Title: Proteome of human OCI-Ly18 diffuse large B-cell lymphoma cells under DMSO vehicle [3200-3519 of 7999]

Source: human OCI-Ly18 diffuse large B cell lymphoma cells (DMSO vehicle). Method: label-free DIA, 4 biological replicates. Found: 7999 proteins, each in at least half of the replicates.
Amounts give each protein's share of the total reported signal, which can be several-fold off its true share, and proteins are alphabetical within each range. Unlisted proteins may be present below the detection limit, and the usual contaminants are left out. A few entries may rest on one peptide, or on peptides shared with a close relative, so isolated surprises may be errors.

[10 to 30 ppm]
gene_name	protein_id	protein
AAMDC	Q9H7C9	Mth938 domain-containing protein
ABRACL	Q9P1F3	Costars family protein ABRACL
ACAP2	Q15057	Arf-GAP with coiled-coil, ANK repeat and PH domain-containing protein 2
ADO	Q96SZ5	2-aminoethanethiol dioxygenase
AKAP1	Q92667	A-kinase anchor protein 1, mitochondrial
AKAP13	Q12802	A-kinase anchor protein 13
ALG8	Q9BVK2	Dolichyl pyrophosphate Glc1Man9GlcNAc2 alpha-1,3-glucosyltransferase
ANKRD28	O15084	Serine/threonine-protein phosphatase 6 regulatory ankyrin repeat subunit A
ARFGEF1/ARFGEF2	Q9Y6D6	Brefeldin A-inhibited guanine nucleotide-exchange protein 1
ARHGAP4	P98171	Rho GTPase-activating protein 4
ARIH2	O95376	E3 ubiquitin-protein ligase ARIH2
ARMCX3	Q9UH62	Armadillo repeat-containing X-linked protein 3
ARPP19	P56211	cAMP-regulated phosphoprotein 19
ASCC1	Q8N9N2	Activating signal cointegrator 1 complex subunit 1
ATAD1	Q8NBU5	Outer mitochondrial transmembrane helix translocase
ATG101	Q9BSB4	Autophagy-related protein 101
ATP6V0A2	Q9Y487	V-type proton ATPase 116 kDa subunit a 2
ATP6V0D1	P61421	V-type proton ATPase subunit d 1
ATP6V1D	Q9Y5K8	V-type proton ATPase subunit D
BASP1	P80723	Brain acid soluble protein 1
BDH2	Q9BUT1	Dehydrogenase/reductase SDR family member 6
BID	P55957	BH3-interacting domain death agonist
BLOC1S3	Q6QNY0	Biogenesis of lysosome-related organelles complex 1 subunit 3
BOD1L1	Q8NFC6	Biorientation of chromosomes in cell division protein 1-like 1
BORCS6	Q96GS4	BLOC-1-related complex subunit 6
BRIP1	Q9BX63	Fanconi anemia group J protein
BUD23	O43709	18S rRNA (guanine-N(7))-methyltransferase
C1orf52	Q8N6N3	UPF0690 protein C1orf52
C9orf40	Q8IXQ3	Uncharacterized protein C9orf40
CC2D1A	Q6P1N0	Coiled-coil and C2 domain-containing protein 1A
CCDC43	Q96MW1	Coiled-coil domain-containing protein 43
CCDC51	Q96ER9	Mitochondrial potassium channel
CCDC88C	Q9P219	Protein Daple
CDAN1	Q8IWY9	Codanin-1
CDC16	Q13042	Cell division cycle protein 16 homolog
CDK5RAP2	Q96SN8	CDK5 regulatory subunit-associated protein 2
CDYL	Q9Y232	Chromodomain Y-like protein
CENPL	Q8N0S6	Centromere protein L
CEP131	Q9UPN4	Centrosomal protein of 131 kDa
CERS6	Q6ZMG9	Ceramide synthase 6
CHD3	Q12873	Chromodomain-helicase-DNA-binding protein 3
CHEK2	O96017	Serine/threonine-protein kinase Chk2
CHP1	Q99653	Calcineurin B homologous protein 1
CIT	O14578	Citron Rho-interacting kinase
CLASRP	Q8N2M8	CLK4-associating serine/arginine rich protein
CLCN7	P51798	H(+)/Cl(-) exchange transporter 7
CNOT2	Q9NZN8	CCR4-NOT transcription complex subunit 2
COG5	Q9UP83	Conserved oligomeric Golgi complex subunit 5
COG8	Q96MW5	Conserved oligomeric Golgi complex subunit 8
COMMD1	Q8N668	COMM domain-containing protein 1
COMMD2	Q86X83	COMM domain-containing protein 2
COMMD3	Q9UBI1	COMM domain-containing protein 3
COMMD7	Q86VX2	COMM domain-containing protein 7
COMMD9	Q9P000	COMM domain-containing protein 9
COX7B	P24311	Cytochrome c oxidase subunit 7B, mitochondrial
CPT2	P23786	Carnitine O-palmitoyltransferase 2, mitochondrial
CSRP1	P21291	Cysteine and glycine-rich protein 1
CTSZ	Q9UBR2	Cathepsin Z
CUL5	Q93034	Cullin-5
CYB5R2	Q6BCY4	NADH-cytochrome b5 reductase 2
DAGLB	Q8NCG7	Diacylglycerol lipase-beta
DCP1A	Q9NPI6	mRNA-decapping enzyme 1A
DCTD	P32321	Deoxycytidylate deaminase
DDX31	Q9H8H2	ATP-dependent DNA helicase DDX31
DNASE2	O00115	Deoxyribonuclease-2-alpha
DNMBP	Q6XZF7	Dynamin-binding protein
DTX1	Q86Y01	E3 ubiquitin-protein ligase DTX1
DYRK1A/DYRK1B	Q13627	Dual specificity tyrosine-phosphorylation-regulated kinase 1A
ECI2	O75521	Enoyl-CoA delta isomerase 2
EHD4	Q9H223	EH domain-containing protein 4
EIPR1	Q53HC9	EARP and GARP complex-interacting protein 1
ELP4	Q96EB1	Elongator complex protein 4
EMC7	Q9NPA0	Endoplasmic reticulum membrane protein complex subunit 7
EMC8	O43402	ER membrane protein complex subunit 8
ENSA	O43768	Alpha-endosulfine
ERGIC2	Q96RQ1	Endoplasmic reticulum-Golgi intermediate compartment protein 2
ERMP1	Q7Z2K6	Endoplasmic reticulum metallopeptidase 1
ESS2	Q96DF8	Splicing factor ESS-2 homolog
ETV6	P41212	Transcription factor ETV6
EXOC4	Q96A65	Exocyst complex component 4
EXOC5	O00471	Exocyst complex component 5
EXOSC5	Q9NQT4	Exosome complex component RRP46
FABP6	P51161	Gastrotropin
FAM111B	Q6SJ93	Serine protease FAM111B
FAM210A	Q96ND0	Protein FAM210A
FAM32A	Q9Y421	Protein FAM32A
FAM76B	Q5HYJ3	Protein FAM76B
FAM98A	Q8NCA5	Protein FAM98A
FIG4	Q92562	Polyphosphoinositide phosphatase
FIRRM	Q9NSG2	FIGNL1-interacting regulator of recombination and mitosis
FNBP4	Q8N3X1	Formin-binding protein 4
FPGS	Q05932	Folylpolyglutamate synthase, mitochondrial
GAA	P10253	Lysosomal alpha-glucosidase
GALNT7	Q86SF2	N-acetylgalactosaminyltransferase 7
GATB	O75879	Glutamyl-tRNA(Gln) amidotransferase subunit B, mitochondrial
GCDH	Q92947	Glutaryl-CoA dehydrogenase, mitochondrial
GDAP1	Q8TB36	Ganglioside-induced differentiation-associated protein 1
GFM2	Q969S9	Ribosome-releasing factor 2, mitochondrial
GLA	P06280	Alpha-galactosidase A
GMPPA	Q96IJ6	Mannose-1-phosphate guanylyltransferase regulatory subunit alpha
GNG5	P63218	Guanine nucleotide-binding protein G(I)/G(S)/G(O) subunit gamma-5
GOLGA2	Q08379	Golgin subfamily A member 2
GPAA1	O43292	GPI-anchor transamidase component GPAA1
GPATCH11	Q8N954	G patch domain-containing protein 11
GUSB	P08236	Beta-glucuronidase
GXYLT1	Q4G148	Glucoside xylosyltransferase 1
HAUS4	Q9H6D7	HAUS augmin-like complex subunit 4
HEBP2	Q9Y5Z4	Heme-binding protein 2
HEXIM1	O94992	Protein HEXIM1
HINT3	Q9NQE9	Adenosine 5'-monophosphoramidase HINT3
HIP1	O00291	Huntingtin-interacting protein 1
HPDL	Q96IR7	4-hydroxyphenylpyruvate dioxygenase-like protein
HTATIP2	Q9BUP3	Protein HTATIP2
IAH1	Q2TAA2	Isoamyl acetate-hydrolyzing esterase 1 homolog
IDH3G	P51553	Isocitrate dehydrogenase [NAD] subunit gamma, mitochondrial
IFI35	P80217	Interferon-induced 35 kDa protein
INTS13	Q9NVM9	Integrator complex subunit 13
IRGQ	Q8WZA9	Immunity-related GTPase family Q protein
ISG20	Q96AZ6	Interferon-stimulated gene 20 kDa protein
ITPR1	Q14643	Inositol 1,4,5-trisphosphate-gated calcium channel ITPR1
KANSL3	Q9P2N6	KAT8 regulatory NSL complex subunit 3
KAT6B	Q8WYB5	Histone acetyltransferase KAT6B
KAT8	Q9H7Z6	Histone acetyltransferase KAT8
KCNAB2	Q13303	Voltage-gated potassium channel subunit beta-2
KDM2A	Q9Y2K7	Lysine-specific demethylase 2A
KIT	P10721	Mast/stem cell growth factor receptor Kit
KLF16	Q9BXK1	Krueppel-like factor 16
KYAT3	Q6YP21	Kynurenine--oxoglutarate transaminase 3
LAGE3	Q14657	EKC/KEOPS complex subunit LAGE3
LAMTOR1	Q6IAA8	Ragulator complex protein LAMTOR1
LLPH	Q9BRT6	Protein LLP homolog
LRRC58	Q96CX6	Leucine-rich repeat-containing protein 58
LSG1	Q9H089	Large subunit GTPase 1 homolog
LSM14B	Q9BX40	Protein LSM14 homolog B
LUC7L	Q9NQ29	Putative RNA-binding protein Luc7-like 1
LUC7L3	O95232	Luc7-like protein 3
MADD	Q8WXG6	MAP kinase-activating death domain protein
MALT1	Q9UDY8	Mucosa-associated lymphoid tissue lymphoma translocation protein 1
MAP2	P11137	Microtubule-associated protein 2
MAP2K7	O14733	Dual specificity mitogen-activated protein kinase kinase 7
MARCHF5	Q9NX47	E3 ubiquitin-protein ligase MARCHF5
MARK2	Q7KZI7	Serine/threonine-protein kinase MARK2
MCAT	Q8IVS2	Malonyl-CoA-acyl carrier protein transacylase, mitochondrial
MEAF6	Q9HAF1	Chromatin modification-related protein MEAF6
MECR	Q9BV79	Enoyl-[acyl-carrier-protein] reductase, mitochondrial
MED15	Q96RN5	Mediator of RNA polymerase II transcription subunit 15
METTL16	Q86W50	RNA N(6)-adenosine-methyltransferase METTL16
MGST2	Q99735	Microsomal glutathione S-transferase 2
MICOS10	Q5TGZ0	MICOS complex subunit MIC10
MICOS13	Q5XKP0	MICOS complex subunit MIC13
MID1IP1	Q9NPA3	Mid1-interacting protein 1
MIDEAS	Q6PJG2	Mitotic deacetylase-associated SANT domain protein
MIS18BP1	Q6P0N0	Mis18-binding protein 1
MMTAG2	Q9BU76	Multiple myeloma tumor-associated protein 2
MMUT	P22033	Methylmalonyl-CoA mutase, mitochondrial
MRPL40	Q9NQ50	Large ribosomal subunit protein mL40
MRPL50	Q8N5N7	Large ribosomal subunit protein mL50
MRPL54	Q6P161	Large ribosomal subunit protein mL54
MSTO1	Q9BUK6	Protein misato homolog 1
MT-ND5	P03915	NADH-ubiquinone oxidoreductase chain 5
MTMR12	Q9C0I1	Myotubularin-related protein 12
MYO1B	O43795	Unconventional myosin-Ib
NCAPD3	P42695	Condensin-2 complex subunit D3
NCF1/NCF1C/NCF1B	P14598	Neutrophil cytosol factor 1
NDFIP2	Q9NV92	NEDD4 family-interacting protein 2
NDUFAF3	Q9BU61	NADH dehydrogenase [ubiquinone] 1 alpha subcomplex assembly factor 3
NECAP2	Q9NVZ3	Adaptin ear-binding coat-associated protein 2
NEK6	Q9HC98	Serine/threonine-protein kinase Nek6
NGLY1	Q96IV0	Peptide-N(4)-(N-acetyl-beta-glucosaminyl)asparagine amidase
NME7	Q9Y5B8	Nucleoside diphosphate kinase homolog 7
NOL8	Q76FK4	Nucleolar protein 8
NSG1	P42857	Neuronal vesicle trafficking-associated protein 1
NSMCE1	Q8WV22	Non-structural maintenance of chromosomes element 1 homolog
NSMCE3	Q96MG7	Non-structural maintenance of chromosomes element 3 homolog
NSUN6	Q8TEA1	tRNA (cytosine(72)-C(5))-methyltransferase NSUN6
NT5C	Q8TCD5	5'(3')-deoxyribonucleotidase, cytosolic type
OSBPL9	Q96SU4	Oxysterol-binding protein-related protein 9
P3H1	Q32P28	Prolyl 3-hydroxylase 1
P4HA1	P13674	Prolyl 4-hydroxylase subunit alpha-1
P4HA2	O15460	Prolyl 4-hydroxylase subunit alpha-2
PAK1IP1	Q9NWT1	p21-activated protein kinase-interacting protein 1
PARP2	Q9UGN5	Poly [ADP-ribose] polymerase 2
PAXBP1	Q9Y5B6	PAX3- and PAX7-binding protein 1
PCYOX1L	Q8NBM8	Prenylcysteine oxidase 1-like
PDHX	O00330	Pyruvate dehydrogenase protein X component, mitochondrial
PDK3	Q15120	[Pyruvate dehydrogenase (acetyl-transferring)] kinase isozyme 3, mitochondrial
PDLIM5	Q96HC4	PDZ and LIM domain protein 5
PDP1	Q9P0J1	[Pyruvate dehydrogenase [acetyl-transferring]]-phosphatase 1, mitochondrial
PEX14	O75381	Peroxisomal membrane protein PEX14
PEX19	P40855	Peroxisomal biogenesis factor 19
PFKFB2	O60825	6-phosphofructo-2-kinase/fructose-2,6-bisphosphatase 2
PHF10	Q8WUB8	PHD finger protein 10
PI4K2A	Q9BTU6	Phosphatidylinositol 4-kinase type 2-alpha
PIK3R4	Q99570	Phosphoinositide 3-kinase regulatory subunit 4
PIP4K2B	P78356	Phosphatidylinositol 5-phosphate 4-kinase type-2 beta
PMF1	Q6P1K2	Polyamine-modulated factor 1
POLR3E	Q9NVU0	DNA-directed RNA polymerase III subunit RPC5
PPIE	Q9UNP9	Peptidyl-prolyl cis-trans isomerase E
PPIL2	Q13356	RING-type E3 ubiquitin-protein ligase PPIL2
PPM1F	P49593	Protein phosphatase 1F
PPP1R2	P41236	Protein phosphatase inhibitor 2
PPP4R2	Q9NY27	Serine/threonine-protein phosphatase 4 regulatory subunit 2
PREB	Q9HCU5	Guanine nucleotide-exchange factor SEC12
PREPL	Q4J6C6	Prolyl endopeptidase-like
PSAP	P07602	Prosaposin
PTBP2	Q9UKA9	Polypyrimidine tract-binding protein 2
PUS7L	Q9H0K6	Pseudouridylate synthase PUS7L
QSOX2	Q6ZRP7	Sulfhydryl oxidase 2
QTRT1	Q9BXR0	Queuine tRNA-ribosyltransferase catalytic subunit 1
RAB27A	P51159	Ras-related protein Rab-27A
RAB5A	P20339	Ras-related protein Rab-5A
RAB8B	Q92930	Ras-related protein Rab-8B
RAB9A/RAB9B	P51151	Ras-related protein Rab-9A
RAD18	Q9NS91	E3 ubiquitin-protein ligase RAD18
RANBP9	Q96S59	Ran-binding protein 9
RASAL1	O95294	RasGAP-activating-like protein 1
RASGRP2	Q7LDG7	RAS guanyl-releasing protein 2
RASSF2	P50749	Ras association domain-containing protein 2
RBM19	Q9Y4C8	Probable RNA-binding protein 19
RBM42	Q9BTD8	RNA-binding protein 42
RBPJ	Q06330	Recombining binding protein suppressor of hairless
RCOR1/RCOR3	Q9UKL0	REST corepressor 1
RELCH	Q9P260	RAB11-binding protein RELCH
RER1	O15258	Protein RER1
RFWD3	Q6PCD5	E3 ubiquitin-protein ligase RFWD3
RFX1	P22670	MHC class II regulatory factor RFX1
RGS10	O43665	Regulator of G-protein signaling 10
RNF113A	O15541	E3 ubiquitin-protein ligase RNF113A
RNF213	Q63HN8	E3 ubiquitin-protein ligase RNF213
RNF214	Q8ND24	RING finger protein 214
RSBN1L	Q6PCB5	Lysine-specific demethylase RSBN1L
SBNO1/SBNO2	A3KN83	Protein strawberry notch homolog 1
SDF4	Q9BRK5	45 kDa calcium-binding protein
SELENOO	Q9BVL4	Protein adenylyltransferase SelO, mitochondrial
SENP1	Q9P0U3	Sentrin-specific protease 1
SENP3	Q9H4L4	Sentrin-specific protease 3
SETD3	Q86TU7	Actin-histidine N-methyltransferase
SETDB2	Q96T68	Histone-lysine N-methyltransferase SETDB2
SKP2	Q13309	S-phase kinase-associated protein 2
SLC19A1	P41440	Reduced folate transporter
SLC25A22/SLC25A18	Q9H936	Mitochondrial glutamate carrier 1
SLC44A1	Q8WWI5	Choline transporter-like protein 1
SLC4A1AP	Q9BWU0	Kanadaptin
SLC52A2	Q9HAB3	Solute carrier family 52, riboflavin transporter, member 2
SLC9A7	Q96T83	Sodium/hydrogen exchanger 7
SLMAP	Q14BN4	Sarcolemmal membrane-associated protein
SMG9	Q9H0W8	Nonsense-mediated mRNA decay factor SMG9
SMN1	Q16637	Survival motor neuron protein
SNX29P2	Q8IUI4	Putative protein SNX29P2
SPECC1L	Q69YQ0	Cytospin-A
SPINT2	O43291	Kunitz-type protease inhibitor 2
SQLE	Q14534	Squalene monooxygenase
STAU2	Q9NUL3	Double-stranded RNA-binding protein Staufen homolog 2
STK17B	O94768	Serine/threonine-protein kinase 17B
STOM	P27105	Stomatin
STX17	P56962	Syntaxin-17
STX8	Q9UNK0	Syntaxin-8
STXBP3	O00186	Syntaxin-binding protein 3
SUPV3L1	Q8IYB8	ATP-dependent RNA helicase SUPV3L1, mitochondrial
SYPL1	Q16563	Synaptophysin-like protein 1
TACC3	Q9Y6A5	Transforming acidic coiled-coil-containing protein 3
TAPT1	Q6NXT6	Transmembrane anterior posterior transformation protein 1 homolog
TBC1D1	Q86TI0	TBC1 domain family member 1
TDRD7	Q8NHU6	Tudor domain-containing protein 7
TEX264	Q9Y6I9	Testis-expressed protein 264
TEX30	Q5JUR7	Testis-expressed protein 30
TFCP2/UBP1	Q12800	Alpha-globin transcription factor CP2
TFEB/TFE3/MITF	P19484	Transcription factor EB
TIGAR	Q9NQ88	Fructose-2,6-bisphosphatase TIGAR
TLK2	Q86UE8	Serine/threonine-protein kinase tousled-like 2
TMED3	Q9Y3Q3	Transmembrane emp24 domain-containing protein 3
TMEM131L	A2VDJ0	Transmembrane protein 131-like
TMEM14C	Q9P0S9	Transmembrane protein 14C
TMEM38B	Q9NVV0	Trimeric intracellular cation channel type B
TMEM43	Q9BTV4	Transmembrane protein 43
TNFRSF10B	O14763	Tumor necrosis factor receptor superfamily member 10B
TOE1	Q96GM8	Target of EGR1 protein 1
TRAF2	Q12933	TNF receptor-associated factor 2
TRANK1	O15050	TPR and ankyrin repeat-containing protein 1
TRAPPC2L	Q9UL33	Trafficking protein particle complex subunit 2-like protein
TRUB1	Q8WWH5	Pseudouridylate synthase TRUB1
TRUB2	O95900	Pseudouridylate synthase TRUB2, mitochondrial
TSEN2	Q8NCE0	tRNA-splicing endonuclease subunit Sen2
TSG101	Q99816	Tumor susceptibility gene 101 protein
TTC27	Q6P3X3	Tetratricopeptide repeat protein 27
TTI2	Q6NXR4	TELO2-interacting protein 2
TUBGCP3	Q96CW5	Gamma-tubulin complex component 3
TWF1	Q12792	Twinfilin-1
UBE2D4/UBE2D1	Q9Y2X8	Ubiquitin-conjugating enzyme E2 D4
UBE2E2	Q96LR5	Ubiquitin-conjugating enzyme E2 E2
UNK	Q9C0B0	RING finger protein unkempt homolog
USP13	Q92995	Ubiquitin carboxyl-terminal hydrolase 13
USP34	Q70CQ2	Ubiquitin carboxyl-terminal hydrolase 34
USP48	Q86UV5	Ubiquitin carboxyl-terminal hydrolase 48
VAMP2/VAMP3	P63027	Vesicle-associated membrane protein 2
VAV1	P15498	Proto-oncogene vav
VAV3	Q9UKW4	Guanine nucleotide exchange factor VAV3
VPS11	Q9H270	Vacuolar protein sorting-associated protein 11 homolog
VPS26B	Q4G0F5	Vacuolar protein sorting-associated protein 26B
VPS28	Q9UK41	Vacuolar protein sorting-associated protein 28 homolog
VPS33B	Q9H267	Vacuolar protein sorting-associated protein 33B
VTI1B	Q9UEU0	Vesicle transport through interaction with t-SNAREs homolog 1B
VWA8	A3KMH1	von Willebrand factor A domain-containing protein 8
WAC	Q9BTA9	WW domain-containing adapter protein with coiled-coil
WARS2	Q9UGM6	Tryptophan--tRNA ligase, mitochondrial
WASHC2C/WASHC2A	Q9Y4E1	WASH complex subunit 2C
WDR4	P57081	tRNA (guanine-N(7)-)-methyltransferase non-catalytic subunit WDR4
WDR55	Q9H6Y2	WD repeat-containing protein 55
WDR70	Q9NW82	WD repeat-containing protein 70
WDR74	Q6RFH5	WD repeat-containing protein 74
WIZ	O95785	Protein Wiz
YME1L1	Q96TA2	ATP-dependent zinc metalloprotease YME1L1
YTHDF3	Q7Z739	YTH domain-containing family protein 3
ZC2HC1A	Q96GY0	Zinc finger C2HC domain-containing protein 1A
ZNF384	Q8TF68	Zinc finger protein 384
ZNF512	Q96ME7	Zinc finger protein 512
ZNF574	Q6ZN55	Zinc finger protein 574
ZNF585A/ZNF585B/ZNF248	Q6P3V2	Zinc finger protein 585A
ZNF598	Q86UK7	E3 ubiquitin-protein ligase ZNF598
ZWILCH	Q9H900	Protein zwilch homolog